Title: DNA polymerase (POLA1) in Chlorocebus sabaeus [A0A0D9RPD2]

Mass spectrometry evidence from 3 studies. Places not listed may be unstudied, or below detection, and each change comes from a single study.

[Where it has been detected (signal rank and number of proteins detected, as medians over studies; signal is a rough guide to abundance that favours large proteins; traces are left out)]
- COS-7 cells: rank 960 of 7900 (1 study)
- Vero E6 cells: rank 1500 of 5100 (2 studies, 1000 to 2000)
- Vero E6 cells (Chlorocebus sabaeus with Severe acute respiratory syndrome coronavirus 2): rank 1800 of 5200 (2 studies, 1400 to 2300)